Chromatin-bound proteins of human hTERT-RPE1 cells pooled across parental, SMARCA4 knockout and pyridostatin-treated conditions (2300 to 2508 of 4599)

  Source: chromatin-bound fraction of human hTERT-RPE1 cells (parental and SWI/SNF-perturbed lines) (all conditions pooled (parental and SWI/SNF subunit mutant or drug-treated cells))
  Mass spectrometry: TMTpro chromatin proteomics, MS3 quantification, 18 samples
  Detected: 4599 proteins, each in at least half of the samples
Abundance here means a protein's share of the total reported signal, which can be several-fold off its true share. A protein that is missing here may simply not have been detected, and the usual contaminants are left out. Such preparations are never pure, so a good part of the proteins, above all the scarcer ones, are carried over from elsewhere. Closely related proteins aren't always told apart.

rank	gene_name	protein_name	share (ppm)	known_location
2300	CSK	Tyrosine-protein kinase CSK	92	cytoplasm and cell membrane
2301	STX4	Syntaxin-4	92	cell membrane and cell projection
2302	MRPS27	Small ribosomal subunit protein mS27	92	cytoplasm and mitochondrion
2303	GSTO1	Glutathione S-transferase omega-1	92	cytoplasm and cytosol
2304	CTNNAL1	Alpha-catulin	92	cytoplasm and cytoskeleton
2305	ING3	Inhibitor of growth protein 3	92	nucleus
2306	PARVA	Alpha-parvin	92	cell junction and focal adhesion
2307	SDE2	Splicing regulator SDE2	92	nucleus and cytoplasm
2308	POLDIP2	Polymerase delta-interacting protein 2	92	mitochondrion and nucleus
2309	DNAJA3	DnaJ homolog subfamily A member 3, mitochondrial	92	mitochondrion and cytoplasm
2310	ZNF593	Zinc finger protein 593	92	nucleus and nucleolus
2311	RIOX2	Ribosomal oxygenase 2	92	nucleus and nucleolus
2312	CCNA2	Cyclin-A2	91	nucleus and cytoplasm
2313	TMEM115	Transmembrane protein 115	91	Golgi
2314	CIZ1	Cip1-interacting zinc finger protein	91	nucleus
2315	DPY19L1	Protein C-mannosyl-transferase DPY19L1	91	endoplasmic reticulum
2316	ZNF207	BUB3-interacting and GLEBS motif-containing protein ZNF207	91	nucleus and chromosome
2317	DIP2B	Disco-interacting protein 2 homolog B	91	cell projection and dendrite
2318	LSM7	U6 snRNA-associated Sm-like protein LSm7	90	nucleus
2319	H1-0	Histone H1.0	90	nucleus and chromosome
2320	SCP2	Sterol carrier protein 2	90	peroxisome and cytoplasm
2321	CENPP	Centromere protein P	90	nucleus and chromosome
2322	SMARCD3	SWI/SNF-related matrix-associated actin-dependent regulator of chromatin subfamily D member 3	90	nucleus
2323	TEFM	Transcription elongation factor, mitochondrial	90	mitochondrion
2324	TRMT2A	tRNA (uracil-5-)-methyltransferase homolog A	90	cytoplasm and cytosol
2325	EIF4H	Eukaryotic translation initiation factor 4H	90	cytoplasm and perinuclear region
2326	MTHFS	5-formyltetrahydrofolate cyclo-ligase	90	cytoplasm
2327	CORO2B	Coronin-2B	90	cytoplasm and cytoskeleton
2328	RBM4B	RNA-binding protein 4B	90	nucleus and nucleolus
2329	NCOA4	Nuclear receptor coactivator 4	90	cytoplasmic vesicle and autophagosome
2330	DYNLL2	Dynein light chain 2, cytoplasmic	90	cytoplasm and cytoskeleton
2331	SLK	STE20-like serine/threonine-protein kinase	89	cytoplasm
2332	RPL37	Large ribosomal subunit protein eL37	89	cytoplasm
2333	FBN1	Fibrillin-1	89	secreted and extracellular space
2334	RAP2A	Ras-related protein Rap-2a	89	midbody and cell projection
2335	NPEPPS	Puromycin-sensitive aminopeptidase	89	cytoplasm and cytosol
2336	SLC25A22	Mitochondrial glutamate carrier 1	89	mitochondrion
2337	DNAJB4	DnaJ homolog subfamily B member 4	89	cytoplasm and cell membrane
2338	LIMS1	LIM and senescent cell antigen-like-containing domain protein 1	89	cell junction and focal adhesion
2339	EDF1	Endothelial differentiation-related factor 1	89	cytoplasm and nucleus
2340	CEP192	Centrosomal protein of 192 kDa	89	cytoplasm and cytoskeleton
2341	HARS1	Histidine--tRNA ligase, cytoplasmic	89	cytoplasm
2342	ZC3H7B	Zinc finger CCCH domain-containing protein 7B	88	nucleus
2343	HADH	Hydroxyacyl-coenzyme A dehydrogenase, mitochondrial	88	mitochondrion
2344	CD151	CD151 antigen	88	cell membrane
2345	UBP1	Upstream-binding protein 1	88	nucleus
2346	ITM2B	Integral membrane protein 2B	88	Golgi and cell membrane
2347	UBE2S	Ubiquitin-conjugating enzyme E2 S	88	
2348	AP2S1	AP-2 complex subunit sigma	88	cell membrane and membrane
2349	EPHB2	Ephrin type-B receptor 2	88	cell membrane and cell projection
2350	RALB	Ras-related protein Ral-B	88	cell membrane and midbody
2351	COX15	Heme A synthase COX15	88	mitochondrion
2352	PHGDH	D-3-phosphoglycerate dehydrogenase	88	
2353	PRKAR1A	cAMP-dependent protein kinase type I-alpha regulatory subunit	88	cell membrane
2354	MYCBP2	E3 ubiquitin-protein ligase MYCBP2	88	nucleus and cell projection
2355	GOLGA7	Golgin subfamily A member 7	88	Golgi
2356	ALDH7A1	Alpha-aminoadipic semialdehyde dehydrogenase	87	cytoplasm and cytosol
2357	SLC26A2	Sulfate transporter	87	cell membrane and apical cell membrane
2358	LLPH	Protein LLP homolog	87	nucleus and nucleolus
2359	ACOT7	Cytosolic acyl coenzyme A thioester hydrolase	87	cytoplasm and cytosol
2360	POC1A	POC1 centriolar protein homolog A	87	cytoplasm and cytoskeleton
2361	ECHS1	Enoyl-CoA hydratase, mitochondrial	87	mitochondrion
2362	NBR1	Next to BRCA1 gene 1 protein	87	cytoplasm and cytoplasmic vesicle
2363	NCEH1	Neutral cholesterol ester hydrolase 1	87	cell membrane and microsome
2364	ABT1	Activator of basal transcription 1	87	nucleus and nucleolus
2365	DDX19A	ATP-dependent RNA helicase DDX19A	87	cytoplasm and nucleus
2366	RAD18	E3 ubiquitin-protein ligase RAD18	87	nucleus and cytoplasm
2367	DAAM1	Disheveled-associated activator of morphogenesis 1	87	cytoplasm and cytoskeleton
2368	MRPL38	Large ribosomal subunit protein mL38	87	mitochondrion
2369	CISD1	CDGSH iron-sulfur domain-containing protein 1	87	mitochondrion
2370	VTI1B	Vesicle transport through interaction with t-SNAREs homolog 1B	87	early endosome membrane and late endosome membrane
2371	NAA50	N-alpha-acetyltransferase 50	86	cytoplasm and nucleus
2372	AXL	Tyrosine-protein kinase receptor UFO	86	cell membrane
2373	EPC1	Enhancer of polycomb homolog 1	86	nucleus and cytoplasm
2374	NAA25	N-alpha-acetyltransferase 25, NatB auxiliary subunit	86	cytoplasm
2375	AKAP12	A-kinase anchor protein 12	86	cytoplasm and cell cortex
2376	ASPM	Abnormal spindle-like microcephaly-associated protein	86	cytoplasm and cytoskeleton
2377	MAN1A2	Mannosyl-oligosaccharide 1,2-alpha-mannosidase IB	86	Golgi
2378	NUDC	Nuclear migration protein nudC	86	cytoplasm and cytoskeleton
2379	TERF2IP	Telomeric repeat-binding factor 2-interacting protein 1	86	nucleus and cytoplasm
2380	PACSIN2	Protein kinase C and casein kinase substrate in neurons protein 2	86	cytoplasm and cytoskeleton
2381	LONP2	Lon protease homolog 2, peroxisomal	86	peroxisome
2382	MMUT	Methylmalonyl-CoA mutase, mitochondrial	86	mitochondrion and cytoplasm
2383	APMAP	Adipocyte plasma membrane-associated protein	86	membrane
2384	ARFGAP1	ADP-ribosylation factor GTPase-activating protein 1	86	cytoplasm and Golgi
2385	NFKB1	Nuclear factor NF-kappa-B p105 subunit	85	cytoplasm and nucleus
2386	EMSY	BRCA2-interacting transcriptional repressor EMSY	85	nucleus
2387	FAS	Tumor necrosis factor receptor superfamily member 6	85	cell membrane and membrane raft
2388	AHR	Aryl hydrocarbon receptor	85	cytoplasm and nucleus
2389	CUSTOS	Protein CUSTOS	85	nucleus
2390	CHPF2	Chondroitin sulfate glucuronyltransferase	85	Golgi
2391	NUCB1	Nucleobindin-1	85	Golgi and cytoplasm
2392	RPL21	Large ribosomal subunit protein eL21	85	cytoplasm and cytosol
2393	ST7	Suppressor of tumorigenicity 7 protein	85	membrane
2394	C19orf53	Leydig cell tumor 10 kDa protein homolog	85	
2395	CEP128	Centrosomal protein of 128 kDa	85	cytoplasm and cytoskeleton
2396	PSEN1	Presenilin-1	85	endoplasmic reticulum and Golgi
2397	EXOC6	Exocyst complex component 6	85	cytoplasm and perinuclear region
2398	MEIS2	Homeobox protein Meis2	85	nucleus and cytoplasm
2399	SLC4A1AP	Kanadaptin	85	nucleus and cytoplasm
2400	PTDSS1	Phosphatidylserine synthase 1	85	endoplasmic reticulum
2401	DDR2	Discoidin domain-containing receptor 2	85	cell membrane
2402	PIGO	GPI ethanolamine phosphate transferase 3, catalytic subunit	85	endoplasmic reticulum
2403	NSUN5	28S rRNA (cytosine-C(5))-methyltransferase	84	nucleus and nucleolus
2404	MICAL2	[F-actin]-monooxygenase MICAL2	84	nucleus and cytoplasm
2405	BICD2	Protein bicaudal D homolog 2	84	Golgi and cytoplasm
2406	SERINC1	Serine incorporator 1	84	endoplasmic reticulum
2407	MRPL30	Large ribosomal subunit protein uL30m	84	mitochondrion
2408	LTV1	Protein LTV1 homolog	84	cytoplasm
2409	RPL27A	Large ribosomal subunit protein uL15	84	cytoplasm
2410	KARS1	Lysine--tRNA ligase	84	cytoplasm and cytosol
2411	RDX	Radixin	84	cell membrane and cytoplasm
2412	TIMM10	Mitochondrial import inner membrane translocase subunit Tim10	84	mitochondrion
2413	MRPS33	Small ribosomal subunit protein mS33	84	mitochondrion
2414	SNX18	Sorting nexin-18	84	endomembrane system and endosome membrane
2415	MRPL50	Large ribosomal subunit protein mL50	84	mitochondrion
2416	RAD23A	UV excision repair protein RAD23 homolog A	84	nucleus
2417	TOMM22	Mitochondrial import receptor subunit TOM22 homolog	84	mitochondrion
2418	GTPBP1	GTP-binding protein 1	84	cytoplasm
2419	CRYZ	Quinone oxidoreductase	84	cytoplasm
2420	SAC3D1	SAC3 domain-containing protein 1	84	cytoplasm and cytoskeleton
2421	MRPL17	Large ribosomal subunit protein bL17m	84	mitochondrion
2422	MRPL40	Large ribosomal subunit protein mL40	84	mitochondrion
2423	TRPM4	Transient receptor potential cation channel subfamily M member 4	84	cell membrane and endoplasmic reticulum
2424	SLC38A2	Sodium-coupled neutral amino acid symporter 2	83	cell membrane
2425	ATP5F1D	ATP synthase F(1) complex subunit delta, mitochondrial	83	mitochondrion
2426	SEC22A	Vesicle-trafficking protein SEC22a	83	endoplasmic reticulum
2427	FAM20B	Glycosaminoglycan xylosylkinase	83	Golgi
2428	PGRMC2	Membrane-associated progesterone receptor component 2	83	membrane and nucleus
2429	IDE	Insulin-degrading enzyme	83	cytoplasm and cytosol
2430	B3GALT6	Beta-1,3-galactosyltransferase 6	83	Golgi
2431	KATNAL1	Katanin p60 ATPase-containing subunit A-like 1	83	cytoplasm and cytoskeleton
2432	TONSL	Tonsoku-like protein	83	nucleus and chromosome
2433	TMX1	Thioredoxin-related transmembrane protein 1	83	endoplasmic reticulum and mitochondrion
2434	RAP1GDS1	Rap1 GTPase-GDP dissociation stimulator 1	83	cytoplasm and cytosol
2435	TAP1	Antigen peptide transporter 1	83	endoplasmic reticulum
2436	LRRC57	Leucine-rich repeat-containing protein 57	83	membrane
2437	PSMC1	26S proteasome regulatory subunit 4	83	cytoplasm and nucleus
2438	CYB5R1	NADH-cytochrome b5 reductase 1	83	membrane
2439	DNAJC7	DnaJ homolog subfamily C member 7	83	cytoplasm and nucleus
2440	IMPDH2	Inosine-5'-monophosphate dehydrogenase 2	83	cytoplasm and nucleus
2441	BLVRA	Biliverdin reductase A	83	cytoplasm and cytosol
2442	CREB1	Cyclic AMP-responsive element-binding protein 1	83	nucleus
2443	AGPAT3	1-acyl-sn-glycerol-3-phosphate acyltransferase gamma	83	endoplasmic reticulum and nucleus
2444	THY1	Thy-1 membrane glycoprotein	83	cell membrane
2445	PIGT	GPI-anchor transamidase component PIGT	83	endoplasmic reticulum
2446	ACOT8	Acyl-coenzyme A thioesterase 8	82	peroxisome
2447	POLR2I	DNA-directed RNA polymerase II subunit RPB9	82	nucleus and nucleolus
2448	HACD1	Very-long-chain (3R)-3-hydroxyacyl-CoA dehydratase 1	82	endoplasmic reticulum
2449	ARPC1A	Actin-related protein 2/3 complex subunit 1A	82	cytoplasm and cytoskeleton
2450	SUB1	Activated RNA polymerase II transcriptional coactivator p15	82	nucleus
2451	TADA3	Transcriptional adapter 3	82	nucleus
2452	KPNA3	Importin subunit alpha-4	82	cytoplasm and nucleus
2453	KIF11	Kinesin-like protein KIF11	82	cytoplasm and cytoskeleton
2454	C5orf24	UPF0461 protein C5orf24	82	
2455	DNTTIP1	Deoxynucleotidyltransferase terminal-interacting protein 1	82	nucleus
2456	NDUFB3	NADH dehydrogenase [ubiquinone] 1 beta subcomplex subunit 3	82	mitochondrion
2457	TMED7	Transmembrane emp24 domain-containing protein 7	82	endoplasmic reticulum and Golgi
2458	NEK7	Serine/threonine-protein kinase Nek7	82	nucleus and cytoplasm
2459	PIP4P1	Type 1 phosphatidylinositol 4,5-bisphosphate 4-phosphatase	82	late endosome membrane and lysosome
2460	ATP6V1E1	V-type proton ATPase subunit E 1	82	apical cell membrane and cytoplasmic vesicle
2461	SYT1	Synaptotagmin-1	82	cytoplasmic vesicle and secretory vesicle membrane
2462	CHLSN	Protein cholesin	82	secreted
2463	HRAS	GTPase HRas	82	cell membrane and Golgi
2464	MRPL27	Large ribosomal subunit protein bL27m	82	mitochondrion
2465	MRPL10	Large ribosomal subunit protein uL10m	82	mitochondrion
2466	LRRC8D	Volume-regulated anion channel subunit LRRC8D	82	cell membrane and endoplasmic reticulum
2467	MBD1	Methyl-CpG-binding domain protein 1	81	nucleus and chromosome
2468	PPP5C	Serine/threonine-protein phosphatase 5	81	nucleus and cytoplasm
2469	MRPL4	Large ribosomal subunit protein uL4m	81	mitochondrion
2470	ZBTB17	Zinc finger and BTB domain-containing protein 17	81	nucleus
2471	GALNT10	Polypeptide N-acetylgalactosaminyltransferase 10	81	Golgi
2472	NTM	Neurotrimin	81	cell membrane
2473	TAOK2	Serine/threonine-protein kinase TAO2	81	cytoplasmic vesicle membrane and cytoplasm
2474	ERLEC1	Endoplasmic reticulum lectin 1	81	endoplasmic reticulum
2475	CLK4	Dual specificity protein kinase CLK4	81	nucleus
2476	GSK3B	Glycogen synthase kinase-3 beta	81	cytoplasm and nucleus
2477	TRIM56	E3 ubiquitin-protein ligase TRIM56	81	cytoplasm
2478	ANP32B	Acidic leucine-rich nuclear phosphoprotein 32 family member B	81	nucleus and cytoplasm
2479	CIR1	Corepressor interacting with RBPJ 1	81	nucleus and cytoplasm
2480	SYNPO	Synaptopodin	81	cytoplasm and cytoskeleton
2481	SLC7A5	Large neutral amino acids transporter small subunit 1	80	apical cell membrane and cell membrane
2482	UTP25	U3 small nucleolar RNA-associated protein 25 homolog	80	nucleus and nucleolus
2483	COPS5	COP9 signalosome complex subunit 5	80	cytoplasm and cytosol
2484	ANAPC5	Anaphase-promoting complex subunit 5	80	nucleus and cytoplasm
2485	WDR89	WD repeat-containing protein 89	80	
2486	TAF10	Transcription initiation factor TFIID subunit 10	80	nucleus
2487	PSMC3	26S proteasome regulatory subunit 6A	80	cytoplasm and nucleus
2488	NDC80	Kinetochore protein NDC80 homolog	80	nucleus and chromosome
2489	AGPAT4	1-acyl-sn-glycerol-3-phosphate acyltransferase delta	80	endoplasmic reticulum
2490	TERF1	Telomeric repeat-binding factor 1	80	nucleus and cytoplasm
2491	AHCYL1	S-adenosylhomocysteine hydrolase-like protein 1	80	endoplasmic reticulum and cytoplasm
2492	RDH11	Retinol dehydrogenase 11	80	endoplasmic reticulum
2493	GPD2	Glycerol-3-phosphate dehydrogenase, mitochondrial	80	mitochondrion
2494	PQBP1	Polyglutamine-binding protein 1	80	nucleus and cytoplasmic granule
2495	TRUB2	Pseudouridylate synthase TRUB2, mitochondrial	80	mitochondrion
2496	ARHGDIA	Rho GDP-dissociation inhibitor 1	80	cytoplasm
2497	NELFCD	Negative elongation factor C/D	80	nucleus
2498	RUNX2	Runt-related transcription factor 2	80	nucleus and cytoplasm
2499	RABGEF1	Rab5 GDP/GTP exchange factor	80	cytoplasm and early endosome
2500	CALM3	Calmodulin-3	79	cytoplasm and cytoskeleton
2501	SUPV3L1	ATP-dependent RNA helicase SUPV3L1, mitochondrial	79	nucleus and mitochondrion
2502	MAIP1	m-AAA protease-interacting protein 1, mitochondrial	79	mitochondrion
2503	TIA1	Cytotoxic granule associated RNA binding protein TIA1	79	nucleus and cytoplasm
2504	ADARB1	Double-stranded RNA-specific editase 1	79	nucleus and nucleolus
2505	MTFR1L	Mitochondrial fission regulator 1-like	79	mitochondrion
2506	TOMM7	Mitochondrial import receptor subunit TOM7 homolog	79	mitochondrion
2507	PIK3R4	Phosphoinositide 3-kinase regulatory subunit 4	79	late endosome and cytoplasmic vesicle
2508	NOA1	Nitric oxide-associated protein 1	79	mitochondrion